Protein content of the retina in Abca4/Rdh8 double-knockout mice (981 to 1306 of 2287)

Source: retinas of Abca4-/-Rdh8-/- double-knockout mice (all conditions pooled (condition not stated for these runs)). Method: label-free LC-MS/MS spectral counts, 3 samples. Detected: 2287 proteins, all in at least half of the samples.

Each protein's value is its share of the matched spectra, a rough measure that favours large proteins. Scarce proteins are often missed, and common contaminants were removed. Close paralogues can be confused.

rank	gene	protein	abundance (%)
981	Ahsa1	Activator of 90 kDa heat shock protein ATPase homolog 1	0.032
982	Eef1b	Elongation factor 1-beta	0.032
983	Rbbp9	Serine hydrolase RBBP9	0.032
984	Slc6a11	Sodium- and chloride-dependent GABA transporter 3	0.032
985	Gap43	Neuromodulin	0.032
986	Psmb3	Proteasome subunit beta type-3	0.032
987	Camk2b	Calcium/calmodulin-dependent protein kinase type II subunit beta	0.032
988	Dnajc11	DnaJ homolog subfamily C member 11	0.032
989	Skic8	Superkiller complex protein 8	0.032
990	Ptpa	Serine/threonine-protein phosphatase 2A activator	0.032
991	Rcc1	Regulator of chromosome condensation	0.032
992	Acadl	Long-chain specific acyl-CoA dehydrogenase, mitochondrial	0.032
993	Cotl1	Coactosin-like protein	0.032
994	Kpna4	Importin subunit alpha-3	0.03
995	Oplah	5-oxoprolinase	0.03
996	Lap3	Cytosol aminopeptidase	0.03
997	Osgep	tRNA N6-adenosine threonylcarbamoyltransferase	0.03
998	Ubxn7	UBX domain-containing protein 7	0.03
999	Cttn	Src substrate cortactin	0.03
1000	Calu	Calumenin	0.03
1001	Stag2	Cohesin subunit SA-2	0.03
1002	Atp6ap1	V-type proton ATPase subunit S1	0.03
1003	Lasp1	LIM and SH3 domain protein 1	0.03
1004	Septin6	Septin-6	0.03
1005	Fyco1	FYVE and coiled-coil domain-containing protein 1	0.03
1006	Akr1e2	1,5-anhydro-D-fructose reductase	0.03
1007	Gpx4	Phospholipid hydroperoxide glutathione peroxidase GPX4	0.03
1008	Ablim1	Actin-binding LIM protein 1	0.03
1009	Capza1	F-actin-capping protein subunit alpha-1	0.03
1010	Srsf11	Serine and arginine-rich splicing factor 11	0.03
1011	Cnn3	Calponin-3	0.03
1012	Vps28	Vacuolar protein sorting-associated protein 28 homolog	0.03
1013	Septin2	Septin-2	0.03
1014	Sccpdh	Saccharopine dehydrogenase-like oxidoreductase	0.03
1015	Pdcd6	Programmed cell death protein 6	0.03
1016	Srrm1	Serine/arginine repetitive matrix protein 1	0.03
1017	Ik	Protein Red	0.03
1018	Eif3f	Eukaryotic translation initiation factor 3 subunit F	0.03
1019	Slc16a1	Monocarboxylate transporter 1	0.03
1020	Pclo	Protein piccolo	0.03
1021	Smchd1	Structural maintenance of chromosomes flexible hinge domain-containing protein 1	0.03
1022	Vapb	Vesicle-associated membrane protein-associated protein B	0.03
1023	Phpt1	14 kDa phosphohistidine phosphatase	0.03
1024	Nipsnap2	Protein NipSnap homolog 2	0.03
1025	Atp2b4	Plasma membrane calcium-transporting ATPase 4	0.03
1026	Uqcrb	Cytochrome b-c1 complex subunit 7	0.03
1027	Twf1	Twinfilin-1	0.03
1028	Vps26b	Vacuolar protein sorting-associated protein 26B	0.03
1029	Gspt1	Eukaryotic peptide chain release factor GTP-binding subunit ERF3A	0.03
1030	Ivd	Isovaleryl-CoA dehydrogenase, mitochondrial	0.03
1031	Ide	Insulin-degrading enzyme	0.03
1032	Wasf3	Actin-binding protein WASF3	0.03
1033	Obp1b	Odorant-binding protein 1b	0.03
1034	Tom1l2	TOM1-like protein 2	0.03
1035	Psmb2	Proteasome subunit beta type-2	0.029
1036	Ttyh1	Protein tweety homolog 1	0.029
1037	Rpl6	Large ribosomal subunit protein eL6	0.029
1038	Ankrd33b	Ankyrin repeat domain-containing protein 33B	0.029
1039	Mdm1	Nuclear protein MDM1	0.029
1040	Msh2	DNA mismatch repair protein Msh2	0.029
1041	Mybbp1a	Myb-binding protein 1A	0.029
1042	Gabpa	GA-binding protein alpha chain	0.029
1043	Brd3	Bromodomain-containing protein 3	0.029
1044	Lztfl1	Leucine zipper transcription factor-like protein 1	0.029
1045	Gtf2f1	General transcription factor IIF subunit 1	0.029
1046	Stard10	START domain-containing protein 10	0.029
1047	Ndufb8	NADH dehydrogenase [ubiquinone] 1 beta subcomplex subunit 8, mitochondrial	0.029
1048	Sirt2	NAD-dependent protein deacetylase sirtuin-2	0.029
1049	Ppil4	Peptidyl-prolyl cis-trans isomerase-like 4	0.029
1050	Ano2	Anoctamin-2	0.029
1051	Abhd14b	Putative protein-lysine deacylase ABHD14B	0.029
1052	Atox1	Copper transport protein ATOX1	0.029
1053	Hint2	Adenosine 5'-monophosphoramidase HINT2	0.029
1054	Fam114a2	Protein FAM114A2	0.029
1055	Tmed7	Transmembrane emp24 domain-containing protein 7	0.029
1056	Nudt2	Bis(5'-nucleosyl)-tetraphosphatase [asymmetrical]	0.029
1057	Ndufb10	NADH dehydrogenase [ubiquinone] 1 beta subcomplex subunit 10	0.029
1058	Cops8	COP9 signalosome complex subunit 8	0.029
1059	Rpl9	Large ribosomal subunit protein uL6	0.029
1060	Stub1	E3 ubiquitin-protein ligase CHIP	0.029
1061	Trnt1	CCA tRNA nucleotidyltransferase 1, mitochondrial	0.029
1062	Thyn1	Thymocyte nuclear protein 1	0.029
1063	Apoo	MICOS complex subunit Mic26	0.029
1064	Agrn	Agrin	0.029
1065	Ublcp1	Ubiquitin-like domain-containing CTD phosphatase 1	0.029
1066	Tub	Tubby protein	0.029
1067	Plcb4	1-phosphatidylinositol 4,5-bisphosphate phosphodiesterase	0.029
1068	Tjp2	Tight junction protein 2	0.029
1069	Pspc1	Paraspeckle component 1	0.029
1070	Ndufb9	NADH dehydrogenase [ubiquinone] 1 beta subcomplex subunit 9	0.029
1071	Smarce1	SWI/SNF-related matrix-associated actin-dependent regulator of chromatin subfamily E member 1	0.029
1072	Slc30a9	Proton-coupled zinc antiporter SLC30A9, mitochondrial	0.029
1073	Vrk1	Serine/threonine-protein kinase VRK1	0.029
1074	Eif3l	Eukaryotic translation initiation factor 3 subunit L	0.029
1075	Dgke	Diacylglycerol kinase epsilon	0.029
1076	Ahnak2	AHNAK nucleoprotein 2	0.029
1077	Ctnnbl1	Beta-catenin-like protein 1	0.029
1078	Anp32b	Acidic leucine-rich nuclear phosphoprotein 32 family member B	0.029
1079	Coro1b	Coronin-1B	0.029
1080	Sgta	Small glutamine-rich tetratricopeptide repeat-containing protein alpha	0.029
1081	Dynlrb1	Dynein light chain roadblock-type 1	0.029
1082	Vwa5a	von Willebrand factor A domain-containing protein 5A	0.029
1083	Nup93	Nuclear pore complex protein Nup93	0.029
1084	Eif4b	Eukaryotic translation initiation factor 4B	0.029
1085	Dlg1	Disks large homolog 1	0.029
1086	Trim3	Tripartite motif-containing protein 3	0.029
1087	Pcmtd2	Protein-L-isoaspartate O-methyltransferase domain-containing protein 2	0.029
1088	Uchl5	Ubiquitin carboxyl-terminal hydrolase isozyme L5	0.029
1089	Cadm3	Cell adhesion molecule 3	0.029
1090	Scp2	Sterol carrier protein 2	0.028
1091	Ndufs8	NADH dehydrogenase [ubiquinone] iron-sulfur protein 8, mitochondrial	0.028
1092	Plcd3	1-phosphatidylinositol 4,5-bisphosphate phosphodiesterase delta-3	0.027
1093	Pycr2	Pyrroline-5-carboxylate reductase 2	0.027
1094	Nolc1	Nucleolar and coiled-body phosphoprotein 1	0.027
1095	Opn1mw	Medium-wave-sensitive opsin 1	0.027
1096	Epn1	Epsin-1	0.027
1097	Gpm6b	Neuronal membrane glycoprotein M6-b	0.027
1098	Aimp1	Aminoacyl tRNA synthase complex-interacting multifunctional protein 1	0.027
1099	Dnajc8	DnaJ homolog subfamily C member 8	0.027
1100	Aldh18a1	Delta-1-pyrroline-5-carboxylate synthase	0.027
1101	Cfdp1	Craniofacial development protein 1	0.027
1102	Eif3d	Eukaryotic translation initiation factor 3 subunit D	0.027
1103	Pgm3	Phosphoacetylglucosamine mutase	0.027
1104	Ubqln1	Ubiquilin-1	0.027
1105	Nxnl1	Nucleoredoxin-like protein 1	0.027
1106	Chordc1	Cysteine and histidine-rich domain-containing protein 1	0.027
1107	Gsto1	Glutathione S-transferase omega-1	0.027
1108	Atad2b	ATPase family, AAA domain containing 2B	0.027
1109	G3bp1	Ras GTPase-activating protein-binding protein 1	0.027
1110	Prpf31	U4/U6 small nuclear ribonucleoprotein Prp31	0.027
1111	Acaca	Acetyl-CoA carboxylase 1	0.027
1112	Srpk2	SRSF protein kinase 2	0.027
1113	Caprin1	Caprin-1	0.027
1114	Gsta4	Glutathione S-transferase A4	0.027
1115	Ndufa6	NADH dehydrogenase [ubiquinone] 1 alpha subcomplex subunit 6	0.027
1116	Mpc2	Mitochondrial pyruvate carrier 2	0.027
1117	Poldip3	Polymerase delta-interacting protein 3	0.027
1118	Pdhx	Pyruvate dehydrogenase protein X component, mitochondrial	0.027
1119	Psmd9	26S proteasome non-ATPase regulatory subunit 9	0.027
1120	Igsf8	Immunoglobulin superfamily member 8	0.027
1121	Wbp11	WW domain-binding protein 11	0.027
1122	Cds2	Phosphatidate cytidylyltransferase 2	0.027
1123	Llgl2	LLGL scribble cell polarity complex component 2	0.027
1124	Erp44	Endoplasmic reticulum resident protein 44	0.027
1125	Nup205	MKIAA0225 protein	0.027
1126	Phc2	Polyhomeotic-like protein 2	0.027
1127	Ndufs5	NADH dehydrogenase [ubiquinone] iron-sulfur protein 5	0.027
1128	Stt3b	Dolichyl-diphosphooligosaccharide--protein glycosyltransferase subunit STT3B	0.027
1129	Synpr	Synaptoporin	0.027
1130	Fen1	Flap endonuclease 1	0.027
1131	Tpd52	Tumor protein D52	0.027
1132	Snx1	Sorting nexin-1	0.027
1133	Enoph1	Enolase-phosphatase E1	0.027
1134	Cmpk1	UMP-CMP kinase	0.027
1135	Mpst	3-mercaptopyruvate sulfurtransferase	0.027
1136	Isoc2a	Isochorismatase domain-containing protein 2A	0.027
1137	Psph	Phosphoserine phosphatase	0.027
1138	Optn	Optineurin	0.027
1139	Ndufa13	NADH dehydrogenase [ubiquinone] 1 alpha subcomplex subunit 13	0.027
1140	Obp1a	Odorant-binding protein 1a	0.027
1141	Kcnv2	Potassium voltage-gated channel subfamily V member 2	0.025
1142	Sorbs2	Sorbin and SH3 domain-containing protein 2	0.025
1143	Hp1bp3	Heterochromatin protein 1-binding protein 3	0.025
1144	Lima1	LIM domain and actin-binding protein 1	0.025
1145	Pcif1	mRNA (2'-O-methyladenosine-N(6)-)-methyltransferase	0.025
1146	Pck2	Phosphoenolpyruvate carboxykinase [GTP], mitochondrial	0.025
1147	Faf2	FAS-associated factor 2	0.025
1148	Nxf1	Nuclear RNA export factor 1	0.025
1149	Ppm1b	Protein phosphatase 1B	0.025
1150	Impact	Protein IMPACT	0.025
1151	Cdkn1b	Cyclin-dependent kinase inhibitor 1B	0.025
1152	Bbs1	BBSome complex member BBS1	0.025
1153	Tecpr1	Tectonin beta-propeller repeat-containing protein 1	0.025
1154	Fn3krp	Ketosamine-3-kinase	0.025
1155	Mfn2	Mitofusin-2	0.025
1156	Glmn	Glomulin	0.025
1157	Bbs7	BBSome complex member BBS7	0.025
1158	Npl	N-acetylneuraminate lyase	0.025
1159	Sh3bgrl	Adapter Sh3bgrl	0.025
1160	Bcap31	B-cell receptor-associated protein 31	0.025
1161	Gde1	Glycerophosphodiester phosphodiesterase 1	0.025
1162	Chchd3	MICOS complex subunit Mic19	0.025
1163	Prkacb	cAMP-dependent protein kinase catalytic subunit beta	0.025
1164	Tiprl	TIP41-like protein	0.025
1165	Prkcb	Protein kinase C beta type	0.025
1166	Necap1	Adaptin ear-binding coat-associated protein 1	0.025
1167	Uba6	Ubiquitin-like modifier-activating enzyme 6	0.025
1168	Ergic1	Endoplasmic reticulum-Golgi intermediate compartment protein 1	0.025
1169	Camk1d	Calcium/calmodulin-dependent protein kinase type 1D	0.025
1170	Sap18b	Histone deacetylase complex subunit SAP18	0.025
1171	Gdpd1	Lysophospholipase D GDPD1	0.025
1172	Eif3k	Eukaryotic translation initiation factor 3 subunit K	0.025
1173	Pcp2	Purkinje cell protein 2	0.025
1174	Vps45	Vacuolar protein sorting-associated protein 45	0.025
1175	Hspe1	10 kDa heat shock protein, mitochondrial	0.025
1176	Acot11	Acyl-coenzyme A thioesterase 11	0.025
1177	Rmdn3	Regulator of microtubule dynamics protein 3	0.025
1178	Sub1	Activated RNA polymerase II transcriptional coactivator p15	0.025
1179	Hsdl1	Inactive hydroxysteroid dehydrogenase-like protein 1	0.025
1180	Apool	MICOS complex subunit Mic27	0.025
1181	Comt	Catechol O-methyltransferase	0.025
1182	Cad	Multifunctional protein CAD	0.025
1183	Ncdn	Neurochondrin	0.025
1184	Gatad2a	Transcriptional repressor p66 alpha	0.024
1185	Itsn1	Intersectin-1	0.024
1186	Timm9	Mitochondrial import inner membrane translocase subunit Tim9	0.024
1187	Plec	Plectin	0.024
1188	Pepd	Xaa-Pro dipeptidase	0.024
1189	Rab5a	Ras-related protein Rab-5A	0.024
1190	Pfdn2	Prefoldin subunit 2	0.024
1191	Wdr77	Methylosome protein WDR77	0.024
1192	Mat2b	Methionine adenosyltransferase 2 subunit beta	0.024
1193	Cygb	Cytoglobin	0.024
1194	Tcof1	Treacle protein	0.024
1195	Ndufs4	NADH dehydrogenase [ubiquinone] iron-sulfur protein 4, mitochondrial	0.024
1196	Bbs4	BBSome complex member BBS4	0.024
1197	Dbi	Acyl-CoA-binding protein	0.024
1198	Tppp	Tubulin polymerization-promoting protein	0.024
1199	Myo18a	Unconventional myosin-XVIIIa	0.024
1200	Coro7	Coronin-7	0.024
1201	Tbcc	Tubulin-specific chaperone C	0.024
1202	Mtx2	Metaxin-2	0.024
1203	Pank4	4'-phosphopantetheine phosphatase	0.024
1204	A2m	Alpha-2-macroglobulin-P	0.024
1205	Chchd6	MICOS complex subunit Mic25	0.024
1206	Tpmt	Thiopurine S-methyltransferase	0.024
1207	Slc2a3	Solute carrier family 2, facilitated glucose transporter member 3	0.024
1208	Dhrs1	Dehydrogenase/reductase SDR family member 1	0.024
1209	Tollip	Toll-interacting protein	0.024
1210	Acp1	Low molecular weight phosphotyrosine protein phosphatase	0.024
1211	Oga	Protein O-GlcNAcase	0.024
1212	Ak3	GTP:AMP phosphotransferase AK3, mitochondrial	0.024
1213	Mtarc2	Mitochondrial amidoxime reducing component 2	0.024
1214	Pde12	2',5'-phosphodiesterase 12	0.024
1215	Pithd1	PITH domain-containing protein 1	0.024
1216	Agk	Acylglycerol kinase, mitochondrial	0.024
1217	Cenpv	Centromere protein V	0.024
1218	Tomm22	Mitochondrial import receptor subunit TOM22 homolog	0.024
1219	Atxn2l	Ataxin-2-like protein	0.024
1220	Tsg101	Tumor susceptibility gene 101 protein	0.024
1221	Bclaf1	Bcl-2-associated transcription factor 1	0.024
1222	Plpbp	Pyridoxal phosphate homeostasis protein	0.024
1223	Prrc2c	Protein PRRC2C	0.024
1224	Hmox2	Heme oxygenase 2	0.024
1225	Csnk2a2	Casein kinase II subunit alpha'	0.024
1226	Pitpnb	Phosphatidylinositol transfer protein beta isoform	0.024
1227	Chmp4b	Charged multivesicular body protein 4b	0.024
1228	Nol3	Nucleolar protein 3	0.024
1229	Wdr37	WD repeat-containing protein 37	0.024
1230	Emc8	ER membrane protein complex subunit 8	0.024
1231	Dpp6	A-type potassium channel modulatory protein DPP6	0.024
1232	Fkbp5	Peptidyl-prolyl cis-trans isomerase FKBP5	0.024
1233	Kbtbd11	Kelch repeat and BTB domain-containing protein 11	0.024
1234	Mgll	Monoglyceride lipase	0.024
1235	Mb	Myoglobin	0.024
1236	Pbdc1	Protein PBDC1	0.022
1237	Adrm1	Proteasomal ubiquitin receptor ADRM1	0.022
1238	Eif3h	Eukaryotic translation initiation factor 3 subunit H	0.022
1239	Cds1	Phosphatidate cytidylyltransferase 1	0.022
1240	Lman1	Protein ERGIC-53	0.022
1241	Ociad1	OCIA domain-containing protein 1	0.022
1242	Umps	Uridine 5'-monophosphate synthase	0.022
1243	Tbc1d24	TBC1 domain family member 24	0.022
1244	Atp5pf	ATP synthase peripheral stalk subunit F6, mitochondrial	0.022
1245	Etfdh	Electron transfer flavoprotein-ubiquinone oxidoreductase, mitochondrial	0.022
1246	Ppm1e	Protein phosphatase 1E	0.022
1247	Pdap1	28 kDa heat- and acid-stable phosphoprotein	0.022
1248	Pcbp4	Poly(rC)-binding protein 4	0.022
1249	Dnaja1	DnaJ homolog subfamily A member 1	0.022
1250	Cspg5	Chondroitin sulfate proteoglycan 5	0.022
1251	Clic1	Chloride intracellular channel protein 1	0.022
1252	Ppp3cb	Serine/threonine-protein phosphatase 2B catalytic subunit beta isoform	0.022
1253	Tppp3	Tubulin polymerization-promoting protein family member 3	0.022
1254	Rpl18	Large ribosomal subunit protein eL18	0.022
1255	Ca14	Carbonic anhydrase 14	0.022
1256	Lrpap1	Alpha-2-macroglobulin receptor-associated protein	0.022
1257	Clip2	CAP-Gly domain-containing linker protein 2	0.022
1258	Atp5mf	ATP synthase F(0) complex subunit f, mitochondrial	0.022
1259	Asah1	Acid ceramidase	0.022
1260	Gnpda2	Glucosamine-6-phosphate deaminase 2	0.022
1261	Ndufa4	Cytochrome c oxidase subunit NDUFA4	0.022
1262	Nploc4	Nuclear protein localization protein 4 homolog	0.022
1263	Pgrmc2	Membrane-associated progesterone receptor component 2	0.022
1264	Maoa	Amine oxidase [flavin-containing] A	0.022
1265	Agfg1	Arf-GAP domain and FG repeat-containing protein 1	0.022
1266	Cmtr1	Cap-specific mRNA (nucleoside-2'-O-)-methyltransferase 1	0.022
1267	Elp1	Elongator complex protein 1	0.022
1268	Cisd2	CDGSH iron-sulfur domain-containing protein 2	0.022
1269	Ndufs7	NADH dehydrogenase [ubiquinone] iron-sulfur protein 7, mitochondrial	0.022
1270	Srp68	Signal recognition particle subunit SRP68	0.022
1271	Ube2v1	Ubiquitin-conjugating enzyme E2 variant 1	0.022
1272	Cox5a	Cytochrome c oxidase subunit 5A, mitochondrial	0.022
1273	Mtor	Serine/threonine-protein kinase mTOR	0.022
1274	Gsk3a	Glycogen synthase kinase-3 alpha	0.022
1275	Gfus	GDP-L-fucose synthase	0.022
1276	Map7	Ensconsin	0.022
1277	Pak3	Serine/threonine-protein kinase PAK 3	0.022
1278	Iqsec1	IQ motif and SEC7 domain-containing protein 1	0.022
1279	Stmn1	Stathmin	0.022
1280	Alkbh5	RNA demethylase ALKBH5	0.022
1281	Tecr	Very-long-chain enoyl-CoA reductase	0.022
1282	Rogdi	Protein rogdi homolog	0.022
1283	Sephs1	Selenide, water dikinase 1	0.022
1284	Nme2	Nucleoside diphosphate kinase B	0.022
1285	Ppt1	Palmitoyl-protein thioesterase 1	0.022
1286	Rabep1	Rab GTPase-binding effector protein 1	0.022
1287	Nup98	Nuclear pore complex protein Nup98-Nup96	0.022
1288	Dync1li2	Cytoplasmic dynein 1 light intermediate chain 2	0.022
1289	Ppp1r8	Nuclear inhibitor of protein phosphatase 1	0.021
1290	Lrrc57	Leucine-rich repeat-containing protein 57	0.021
1291	Ak2	Adenylate kinase 2, mitochondrial	0.021
1292	Hmgb3	High mobility group protein B3	0.021
1293	Tbl2	Transducin beta-like protein 2	0.021
1294	Tbca	Tubulin-specific chaperone A	0.021
1295	Coro1a	Coronin-1A	0.021
1296	Cnp	2',3'-cyclic-nucleotide 3'-phosphodiesterase	0.021
1297	Mecr	Enoyl-[acyl-carrier-protein] reductase, mitochondrial	0.021
1298	Ggps1	Geranylgeranyl pyrophosphate synthase	0.021
1299	Gclc	Glutamate--cysteine ligase catalytic subunit	0.021
1300	Rorb	Nuclear receptor ROR-beta	0.021
1301	Vtn	Vitronectin	0.021
1302	Fabp5	Fatty acid-binding protein 5	0.021
1303	Sord	Sorbitol dehydrogenase	0.021
1304	Eif6	Eukaryotic translation initiation factor 6	0.021
1305	Guca1b	Guanylyl cyclase-activating protein 2	0.021
1306	Ap1m1	AP-1 complex subunit mu-1	0.021